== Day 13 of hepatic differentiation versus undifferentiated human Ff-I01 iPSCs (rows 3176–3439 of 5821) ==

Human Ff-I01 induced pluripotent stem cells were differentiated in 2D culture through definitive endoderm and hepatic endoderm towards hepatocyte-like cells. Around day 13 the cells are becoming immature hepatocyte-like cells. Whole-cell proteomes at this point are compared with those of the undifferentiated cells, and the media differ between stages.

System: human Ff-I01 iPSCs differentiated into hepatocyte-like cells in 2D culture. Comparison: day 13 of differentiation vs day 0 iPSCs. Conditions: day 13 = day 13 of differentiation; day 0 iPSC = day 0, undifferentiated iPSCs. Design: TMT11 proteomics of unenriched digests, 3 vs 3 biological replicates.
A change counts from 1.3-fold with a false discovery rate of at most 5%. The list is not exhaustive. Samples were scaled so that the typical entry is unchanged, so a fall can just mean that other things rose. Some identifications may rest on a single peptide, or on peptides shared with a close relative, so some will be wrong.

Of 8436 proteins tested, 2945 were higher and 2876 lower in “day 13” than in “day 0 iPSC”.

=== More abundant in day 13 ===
- Protein FAM107B (FAM107B) — 2.5-fold, 3/3 agree
- Protein jagunal homolog 1 (JAGN1) — 2.5-fold, 3/3 agree
- Transmembrane protein 189 (TMEM189) — 2.5-fold, 3/3 agree
- Nicastrin (NCSTN) — 2.5-fold, 3/3 agree
- Cysteine-rich secretory protein LCCL domain-containing 1 (CRISPLD1) — 2.5-fold, 2/2 agree
- Carboxypeptidase M (CPM) — 2.5-fold, 2/2 agree
- Cytochrome c oxidase assembly factor 5 (COA5) — 2.5-fold, 3/3 agree
- alpha-1,2-Mannosidase (EDEM2) — 2.5-fold, 3/3 agree
- Death-associated protein kinase 1 (DAPK1) — 2.5-fold, 3/3 agree
- Tropomodulin-1 (TMOD1) — 2.5-fold, 3/3 agree
- Syntaxin-4 (STX4) — 2.5-fold, 3/3 agree
- Phospholipid-transporting ATPase ID (ATP8B2) — 2.5-fold, 2/2 agree
- Septin-8 (SEPT8) — 2.5-fold, 3/3 agree
- Mammalian ependymin-related protein 1 (UCC1) — 2.5-fold, 3/3 agree
- Isocitrate dehydrogenase [NADP], mitochondrial (IDH2) — 2.5-fold, 3/3 agree
- Protein FAM171A1 (FAM171A1) — 2.5-fold, 2/2 agree
- Ras-related protein Rab-23 (RAB23) — 2.5-fold, 3/3 agree
- Guanine nucleotide-binding protein G(s) subunit alpha isoforms short (GNAS) — 2.5-fold, 3/3 agree
- E3 ubiquitin-protein ligase NEDD4 (NEDD4) — 2.5-fold, 3/3 agree
- Small integral membrane protein 12 (SMIM12) — 2.5-fold, 3/3 agree
- Mitochondrial proton/calcium exchanger protein (LETM1) — 2.5-fold, 3/3 agree
- Adipocyte plasma membrane-associated protein (APMAP) — 2.5-fold, 3/3 agree
- Soluble calcium-activated nucleotidase 1 (CANT1) — 2.5-fold, 3/3 agree
- Motile sperm domain-containing protein 2 (MOSPD2) — 2.5-fold, 3/3 agree
- Parathymosin (PTMS) — 2.5-fold, 3/3 agree
- Sorting nexin-19 (SNX19) — 2.5-fold, 3/3 agree
- Cdc42-interacting protein 4 (TRIP10) — 2.5-fold, 3/3 agree
- Vacuolar ATPase assembly protein VMA22 (VMA22) — 2.5-fold, 3/3 agree
- Store-operated calcium entry-associated regulatory factor (SARAF) — 2.5-fold, 3/3 agree
- Protein GPR108 (GPR108) — 2.5-fold, 2/2 agree
- Inner nuclear membrane protein Man1 (LEMD3) — 2.5-fold, 3/3 agree
- BMP-2-inducible protein kinase (BMP2K) — 2.5-fold, 3/3 agree
- Coronin-1C (CORO1C) — 2.5-fold, 3/3 agree
- Kelch repeat and BTB domain-containing protein 8 (KBTBD8) — 2.5-fold, 3/3 agree
- Fas-activated serine/threonine kinase (FASTK) — 2.5-fold, 3/3 agree
- Mitochondrial fission regulator 1 (MTFR1) — 2.5-fold, 3/3 agree
- Ankyrin repeat and BTB/POZ domain-containing protein 2 (ABTB2) — 2.5-fold, 3/3 agree
- Tetraspanin-6 (TSPAN6) — 2.5-fold, 3/3 agree
- Rho guanine nucleotide exchange factor 17 (ARHGEF17) — 2.5-fold, 3/3 agree
- Osteopetrosis-associated transmembrane protein 1 (OSTM1) — 2.5-fold, 3/3 agree
- Divergent protein kinase domain 2A (DIPK2A) — 2.5-fold, 3/3 agree
- TOM1-like protein 2 (TOM1L2) — 2.5-fold, 3/3 agree
- Selenoprotein M (SELENOM) — 2.5-fold, 3/3 agree
- Very-long-chain 3-oxoacyl-CoA reductase (HSD17B12) — 2.5-fold, 3/3 agree
- Sulfatase-modifying factor 2 (SUMF2) — 2.5-fold, 3/3 agree
- Na(+)/H(+) exchange regulatory cofactor NHE-RF1 (NHERF1) — 2.5-fold, 3/3 agree
- Glycogen phosphorylase, brain form (PYGB) — 2.5-fold, 3/3 agree
- Polypeptide N-acetylgalactosaminyltransferase 1 (GALNT1) — 2.5-fold, 3/3 agree
- Dystonin (DST) — 2.5-fold, 3/3 agree
- Glycogen debranching enzyme (AGL) — 2.5-fold, 3/3 agree
- Golgin-45 (BLZF1) — 2.5-fold, 3/3 agree
- Translocation protein SEC63 homolog (SEC63) — 2.5-fold, 3/3 agree
- Probable cysteine--tRNA ligase, mitochondrial (CARS2) — 2.5-fold, 3/3 agree
- Dystrobrevin alpha (DTNA) — 2.5-fold, 3/3 agree
- POTE ankyrin domain family member I (POTEI) — 2.5-fold, 3/3 agree
- Presenilin-1 (PSEN1) — 2.5-fold, 3/3 agree
- Guanine nucleotide-binding protein subunit alpha-12 (GNA12) — 2.5-fold, 3/3 agree
- Cytochrome b-c1 complex subunit 6, mitochondrial (UQCRH) — 2.5-fold, 3/3 agree
- Ras-related protein Rab-25 (RAB25) — 2.5-fold, 3/3 agree
- CDP-diacylglycerol--inositol 3-phosphatidyltransferase (CDIPT) — 2.5-fold, 3/3 agree
- RNA-binding protein 3 (RBM3) — 2.5-fold, 3/3 agree
- StAR-related lipid transfer protein 3 (STARD3) — 2.5-fold, 3/3 agree
- Adhesion G protein-coupled receptor A3 (ADGRA3) — 2.5-fold, 3/3 agree
- E3 ubiquitin-protein ligase DTX3L (DTX3L) — 2.5-fold, 3/3 agree
- Fructosamine-3-kinase (FN3K) — 2.5-fold, 3/3 agree
- Protein ARV1 (ARV1) — 2.5-fold, 3/3 agree
- Zinc finger protein 91 (ZNF91) — 2.5-fold, 3/3 agree
- KN motif and ankyrin repeat domain-containing protein 1 (KANK1) — 2.5-fold, 3/3 agree
- Catenin delta-1 (CTNND1) — 2.5-fold, 3/3 agree
- GPI-anchor transamidase component PIGS (PIGS) — 2.5-fold, 3/3 agree
- Electrogenic aspartate/glutamate antiporter SLC25A13, mitochondrial (SLC25A13) — 2.5-fold, 3/3 agree
- Cytochrome P450 20A1 (CYP20A1) — 2.5-fold, 3/3 agree
- A disintegrin and metalloproteinase with thrombospondin motifs 12 (ADAMTS12) — 2.5-fold, 3/3 agree
- Protein canopy homolog 2 (CNPY2) — 2.5-fold, 3/3 agree
- Translation initiation factor IF-2, mitochondrial (MTIF2) — 2.5-fold, 3/3 agree
- Tight junction protein 2 (TJP2) — 2.5-fold, 3/3 agree
- Lysosomal alpha-glucosidase (GAA) — 2.5-fold, 3/3 agree
- Transcriptional adapter 2-beta (TADA2B) — 2.5-fold, 3/3 agree
- Malonyl-CoA decarboxylase, mitochondrial (MLYCD) — 2.5-fold, 3/3 agree
- Transmembrane emp24 domain-containing protein 7 (TMED7) — 2.5-fold, 3/3 agree
- Glycoprotein endo-alpha-1,2-mannosidase (MANEA) — 2.5-fold, 3/3 agree
- Plakophilin-4 (PKP4) — 2.5-fold, 3/3 agree
- Palmitoyltransferase (ZDHHC20) — 2.5-fold, 3/3 agree
- InaD-like protein (PATJ) — 2.5-fold, 3/3 agree
- Probable phospholipid-transporting ATPase IIB (ATP9B) — 2.4-fold, 3/3 agree
- Pre-B-cell leukemia transcription factor-interacting protein 1 (PBXIP1) — 2.4-fold, 3/3 agree
- COMM domain-containing protein 3 (COMMD3) — 2.4-fold, 3/3 agree
- Ceramide synthase 5 (LASS5) — 2.4-fold, 3/3 agree
- Protein GOLM2 (GOLM2) — 2.4-fold, 3/3 agree
- Polyamine-transporting ATPase 13A2 (ATP13A2) — 2.4-fold, 3/3 agree
- Galactose mutarotase (GALM) — 2.4-fold, 3/3 agree
- Uncharacterized protein C6orf203 (C6orf203) — 2.4-fold, 3/3 agree
- Polyribonucleotide nucleotidyltransferase 1, mitochondrial (PNPT1) — 2.4-fold, 3/3 agree
- GEL complex subunit OPTI (RAB5IF) — 2.4-fold, 3/3 agree
- Tax1-binding protein 1 (TAX1BP1) — 2.4-fold, 3/3 agree
- Polypeptide N-acetylgalactosaminyltransferase 2 (GALNT2) — 2.4-fold, 3/3 agree
- NADH-ubiquinone oxidoreductase chain 3 (MT-ND3) — 2.4-fold, 2/2 agree
- Anosmin-1 (ANOS1) — 2.4-fold, 3/3 agree
- GPI-anchor transamidase (PIGK) — 2.4-fold, 3/3 agree
- CD99 antigen-like protein 2 (CD99L2) — 2.4-fold, 2/2 agree
- Trimethyllysine dioxygenase, mitochondrial (TMLHE) — 2.4-fold, 3/3 agree
- Calcium-responsive transactivator (SS18L1) — 2.4-fold, 3/3 agree
- Lysophospholipid acyltransferase 2 (MBOAT2) — 2.4-fold, 2/2 agree
- Sodium/myo-inositol cotransporter (SLC5A3) — 2.4-fold, 3/3 agree
- RING finger protein 11 (RNF11) — 2.4-fold, 3/3 agree
- Bcl-2 homologous antagonist/killer (BAK1) — 2.4-fold, 3/3 agree
- Short-chain dehydrogenase/reductase 3 (DHRS3) — 2.4-fold, 3/3 agree
- ATPase family AAA domain-containing protein 3A (ATAD3A) — 2.4-fold, 3/3 agree
- ER membrane protein complex subunit 10 (EMC10) — 2.4-fold, 3/3 agree
- Ubiquitin conjugation factor E4 A (UBE4A) — 2.4-fold, 3/3 agree
- Protein O-linked-mannose beta-1,2-N-acetylglucosaminyltransferase 1 (POMGNT1) — 2.4-fold, 3/3 agree
- Ras-related protein Rab-5C (RAB5C) — 2.4-fold, 3/3 agree
- Ubiquitin domain-containing protein 2 (UBTD2) — 2.4-fold, 3/3 agree
- E3 ubiquitin-protein ligase MARCHF5 (MARCHF5) — 2.4-fold, 3/3 agree
- Tetraspanin (TSPAN18) — 2.4-fold, 3/3 agree
- Serine palmitoyltransferase 1 (SPTLC1) — 2.4-fold, 3/3 agree
- Sodium/potassium-transporting ATPase subunit alpha-1 (ATP1A1) — 2.4-fold, 3/3 agree
- Probable arginine--tRNA ligase, mitochondrial (RARS2) — 2.4-fold, 3/3 agree
- RelA-associated inhibitor (PPP1R13L) — 2.4-fold, 3/3 agree
- Glucose-induced degradation protein 4 homolog (GID4) — 2.4-fold, 2/2 agree
- Heat shock 70 kDa protein 13 (HSPA13) — 2.4-fold, 3/3 agree
- Probable serine carboxypeptidase CPVL (CPVL) — 2.4-fold, 3/3 agree
- Galectin (LGALS8) — 2.4-fold, 3/3 agree
- Beta-1,3-galactosyl-O-glycosyl-glycoprotein beta-1,6-N-acetylglucosaminyltransferase (GCNT1) — 2.4-fold, 3/3 agree
- Hyaluronan synthase 2 (HAS2) — 2.4-fold, 3/3 agree
- Solute carrier family 12 member 4 (SLC12A4) — 2.4-fold, 3/3 agree
- Solute carrier family 26 member 6 (SLC26A6) — 2.4-fold, 3/3 agree
- Peptidyl-prolyl cis-trans isomerase FKBP2 (FKBP2) — 2.4-fold, 3/3 agree
- Sulfite oxidase, mitochondrial (SUOX) — 2.4-fold, 3/3 agree
- Ubiquitin-conjugating enzyme E2 J1 (UBE2J1) — 2.4-fold, 3/3 agree
- MICOS complex subunit MIC27 (APOOL) — 2.4-fold, 3/3 agree
- Membrane-bound acylglycerophosphatidylinositol O-acyltransferase MBOAT7 (MBOAT7) — 2.4-fold, 3/3 agree

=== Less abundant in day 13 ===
- Cystathionine gamma-lyase (CTH) — 2-fold, 3/3 agree
- NSFL1 cofactor p47 (NSFL1C) — 2-fold, 3/3 agree
- Histone-lysine N-methyltransferase SETDB1 (SETDB1) — 2-fold, 3/3 agree
- Protein Churchill (CHURC1) — 2-fold, 3/3 agree
- Ubiquitin carboxyl-terminal hydrolase 15 (USP15) — 2-fold, 3/3 agree
- Actin, alpha cardiac muscle 1 (ACTC1) — 2-fold, 3/3 agree
- Ubiquitin-like protein ATG12 (ATG12) — 2-fold, 3/3 agree
- Receptor expression-enhancing protein (REEP2) — 2-fold, 3/3 agree
- RNA-binding E3 ubiquitin-protein ligase MEX3C (MEX3C) — 2-fold, 3/3 agree
- BRCA1-A complex subunit Abraxas (FAM175A) — 2-fold, 3/3 agree
- TBC1 domain family member 7 (TBC1D7) — 2-fold, 3/3 agree
- Galectin-3-binding protein (LGALS3BP) — 2-fold, 3/3 agree
- Eukaryotic translation initiation factor 3 subunit F (EIF3F) — 2-fold, 3/3 agree
- ATPase family AAA domain-containing protein 2 (ATAD2) — 2-fold, 3/3 agree
- E3 ubiquitin-protein ligase PPP1R11 (PPP1R11) — 2-fold, 3/3 agree
- Serine/threonine-protein kinase ATR (ATR) — 2-fold, 3/3 agree
- Glutamate-rich WD repeat-containing protein 1 (GRWD1) — 2-fold, 3/3 agree
- Arf-GAP with GTPase, ANK repeat and PH domain-containing protein 1 (AGAP1) — 2-fold, 3/3 agree
- Zinc finger protein 131 (ZNF131) — 2-fold, 3/3 agree
- Protein CASC3 (CASC3) — 2-fold, 3/3 agree
- Ubiquitin-like modifier-activating enzyme 6 (UBA6) — 2-fold, 3/3 agree
- Protein FAM193A (FAM193A) — 2-fold, 3/3 agree
- Protein FAM98A (FAM98A) — 2-fold, 3/3 agree
- Carbonyl reductase [NADPH] 3 (CBR3) — 2-fold, 2/2 agree
- Uncharacterized protein (H0Y980) — 2-fold, 3/3 agree
- Microtubule-associated protein 1S (MAP1S) — 2-fold, 3/3 agree
- Small ubiquitin-related modifier 1 (SUMO1) — 2-fold, 3/3 agree
- Cullin-1 (CUL1) — 2-fold, 3/3 agree
- Polycomb group RING finger protein 2 (PCGF2) — 2-fold, 3/3 agree
- Non-structural maintenance of chromosomes element 4 homolog A (NSMCE4A) — 2-fold, 3/3 agree
- E3 ubiquitin-protein ligase pellino homolog 1 (PELI1) — 2-fold, 3/3 agree
- Alcohol dehydrogenase class-3 (ADH5) — 2-fold, 3/3 agree
- DDB1- and CUL4-associated factor 15 (DCAF15) — 2-fold, 3/3 agree
- Chromobox protein homolog 3 (CBX3) — 2-fold, 3/3 agree
- Small ribosomal subunit protein uS10 (RPS20) — 2-fold, 3/3 agree
- mRNA-capping enzyme (RNGTT) — 2-fold, 3/3 agree
- Peptidylprolyl isomerase domain and WD repeat-containing protein 1 (PPWD1) — 2-fold, 3/3 agree
- Microtubule-associated protein 1 light chain 3 alpha (MAP1LC3A) — 2-fold, 3/3 agree
- Proteasome subunit alpha type-4 (PSMA4) — 2-fold, 3/3 agree
- Interleukin-1 receptor-associated kinase 1 (IRAK1) — 2-fold, 3/3 agree
- Transducin-like enhancer protein 1 (TLE1) — 2-fold, 3/3 agree
- Kynurenine--oxoglutarate transaminase 1 (CCBL1) — 2-fold, 3/3 agree
- Methionine aminopeptidase 1 (METAP1) — 2-fold, 3/3 agree
- Aminopeptidase B (RNPEP) — 2-fold, 3/3 agree
- ARF GTPase-activating protein GIT1 (GIT1) — 2-fold, 3/3 agree
- Beta-enolase (ENO3) — 2-fold, 3/3 agree
- SS18-like protein 2 (SS18L2) — 2-fold, 3/3 agree
- Mitotic checkpoint protein BUB3 (BUB3) — 2-fold, 3/3 agree
- Acetyl-CoA acetyltransferase, cytosolic (ACAT2) — 2-fold, 3/3 agree
- Transducin beta-like protein 3 (TBL3) — 2-fold, 3/3 agree
- Nuclear pore glycoprotein p62 (NUP62) — 2-fold, 3/3 agree
- tRNA (adenine(58)-N(1))-methyltransferase non-catalytic subunit TRM6 (TRMT6) — 2-fold, 3/3 agree
- DIS3-like exonuclease 1 (DIS3L) — 2-fold, 3/3 agree
- Acetyl-CoA carboxylase 1 (ACACA) — 2-fold, 3/3 agree
- E3 ubiquitin-protein ligase UHRF2 (UHRF2) — 2-fold, 3/3 agree
- DDB1- and CUL4-associated factor 7 (DCAF7) — 2-fold, 3/3 agree
- DNA mismatch repair protein Msh3 (MSH3) — 2-fold, 3/3 agree
- Dynein axonemal assembly factor 10 (DNAAF10) — 2-fold, 3/3 agree
- Histone deacetylase 2 (HDAC2) — 2-fold, 3/3 agree
- Zinc finger protein ZPR1 (ZPR1) — 2-fold, 3/3 agree
- General transcription factor 3C polypeptide 6 (GTF3C6) — 2-fold, 3/3 agree
- General transcription factor IIF subunit 2 (GTF2F2) — 2-fold, 3/3 agree
- Importin subunit alpha-3 (KPNA4) — 2-fold, 3/3 agree
- Mitogen-activated protein kinase 8 (MAPK8) — 2-fold, 3/3 agree
- 4'-phosphopantetheine phosphatase (PANK4) — 2-fold, 3/3 agree
- Checkpoint protein HUS1 (HUS1) — 2-fold, 3/3 agree
- Tetraspanin (CD9) — 2-fold, 3/3 agree
- Structural maintenance of chromosomes protein 6 (SMC6) — 2-fold, 3/3 agree
- 182 kDa tankyrase-1-binding protein (TNKS1BP1) — 2-fold, 3/3 agree
- BPTF-associated chromatin complex component 1 (BACC1) — 2-fold, 3/3 agree
- Transgelin-3 (TAGLN3) — 2-fold, 3/3 agree
- Anaphase-promoting complex subunit 16 (ANAPC16) — 2-fold, 3/3 agree
- S-adenosylhomocysteine hydrolase-like protein 1 (AHCYL1) — 2-fold, 3/3 agree
- Selenocysteine-specific elongation factor (EEFSEC) — 2-fold, 3/3 agree
- Peptidyl-prolyl cis-trans isomerase-like 1 (PPIL1) — 2-fold, 3/3 agree
- StAR-related lipid transfer protein 4 (STARD4) — 2-fold, 3/3 agree
- Uridine-cytidine kinase 1 (UCK1) — 2-fold, 3/3 agree
- Proteasome subunit alpha type-7 (PSMA7) — 2-fold, 3/3 agree
- E3 ubiquitin-protein ligase UBR2 (UBR2) — 2-fold, 3/3 agree
- F-box DNA helicase 1 (FBH1) — 2-fold, 2/2 agree
- Oxysterol-binding protein-related protein 3 (OSBPL3) — 2-fold, 3/3 agree
- Protein Dr1 (DR1) — 2-fold, 3/3 agree
- Probable tRNA(His) guanylyltransferase (THG1L) — 2-fold, 3/3 agree
- Protein arginine N-methyltransferase 7 (PRMT7) — 2-fold, 3/3 agree
- Integrin-linked kinase-associated serine/threonine phosphatase 2C (ILKAP) — 2-fold, 3/3 agree
- AH receptor-interacting protein (AIP) — 2-fold, 3/3 agree
- Ubiquitin carboxyl-terminal hydrolase 19 (USP19) — 2-fold, 3/3 agree
- Rab3 GTPase-activating protein catalytic subunit (RAB3GAP1) — 2-fold, 3/3 agree
- Metal-response element-binding transcription factor 2 (MTF2) — 2-fold, 3/3 agree
- Sal-like protein 1 (SALL1) — 2-fold, 3/3 agree
- Zinc finger MIZ domain-containing protein 1 (ZMIZ1) — 2-fold, 3/3 agree
- NAD-dependent protein deacylase sirtuin-6 (SIRT6) — 2-fold, 3/3 agree
- mRNA decay activator protein ZFP36L1 (ZFP36L1) — 2-fold, 3/3 agree
- Ribonuclease P protein subunit p25 (RPP25) — 2-fold, 3/3 agree
- Small ribosomal subunit protein eS26 (RPS26) — 2-fold, 3/3 agree
- Poly(A)-specific ribonuclease PARN (PARN) — 2-fold, 3/3 agree
- Mediator of RNA polymerase II transcription subunit 30 (MED30) — 2-fold, 3/3 agree
- E3 ubiquitin-protein ligase LRSAM1 (LRSAM1) — 2-fold, 3/3 agree
- 26S proteasome non-ATPase regulatory subunit 5 (PSMD5) — 2-fold, 3/3 agree
- Ubiquitin-like modifier-activating enzyme 5 (UBA5) — 2-fold, 3/3 agree
- RNA polymerase-associated protein RTF1 homolog (RTF1) — 2-fold, 3/3 agree
- Kinesin-like protein KIF23 (KIF23) — 2-fold, 3/3 agree
- Large ribosomal subunit protein eL34 (RPL34) — 2-fold, 3/3 agree
- Nonsense-mediated mRNA decay factor SMG9 (SMG9) — 2-fold, 3/3 agree
- Asparagine synthetase domain-containing protein 1 (ASNSD1) — 2-fold, 3/3 agree
- Zinc finger HIT domain-containing protein 3 (ZNHIT3) — 2-fold, 2/2 agree
- Alpha-actinin-1 (ACTN1) — 1.9-fold, 3/3 agree
- Intraflagellar transport protein 172 homolog (IFT172) — 1.9-fold, 3/3 agree
- WW domain-binding protein 4 (WBP4) — 1.9-fold, 3/3 agree
- Eukaryotic translation initiation factor 5 (EIF5) — 1.9-fold, 3/3 agree
- DNA-directed RNA polymerase III subunit RPC5 (POLR3E) — 1.9-fold, 3/3 agree
- Cytoplasmic dynein 2 heavy chain 1 (DYNC2H1) — 1.9-fold, 3/3 agree
- STAM-binding protein (STAMBP) — 1.9-fold, 3/3 agree
- NAD kinase (NADK) — 1.9-fold, 2/2 agree
- Eukaryotic translation initiation factor 3 subunit I (EIF3I) — 1.9-fold, 3/3 agree
- Y-box-binding protein 1 (YBX1) — 1.9-fold, 3/3 agree
- UDP-N-acetylglucosamine--peptide N-acetylglucosaminyltransferase 110 kDa subunit (OGT) — 1.9-fold, 3/3 agree
- 5'-3' exoribonuclease 2 (XRN2) — 1.9-fold, 3/3 agree
- Zinc finger Ran-binding domain-containing protein 2 (ZRANB2) — 1.9-fold, 3/3 agree
- Geranylgeranyl pyrophosphate synthase (GGPS1) — 1.9-fold, 3/3 agree
- Macrophage immunometabolism regulator (MACIR) — 1.9-fold, 2/2 agree
- Probable ATP-dependent RNA helicase DDX46 (DDX46) — 1.9-fold, 3/3 agree
- 26S proteasome non-ATPase regulatory subunit 8 (PSMD8) — 1.9-fold, 3/3 agree
- Rab-like protein 6 (RABL6) — 1.9-fold, 3/3 agree
- Anaphase-promoting complex subunit 4 (ANAPC4) — 1.9-fold, 3/3 agree
- Complement decay-accelerating factor (CD55) — 1.9-fold, 3/3 agree
- C-Maf-inducing protein (CMIP) — 1.9-fold, 3/3 agree
- Transportin-1 (TNPO1) — 1.9-fold, 3/3 agree
- Nuclear receptor coactivator 2 (NCOA2) — 1.9-fold, 3/3 agree
- Mitogen-activated protein kinase 9 (MAPK9) — 1.9-fold, 3/3 agree
- RCC1 and BTB domain-containing protein 1 (RCBTB1) — 1.9-fold, 2/2 agree
- Peptidyl-prolyl cis-trans isomerase NIMA-interacting 1 (PIN1) — 1.9-fold, 3/3 agree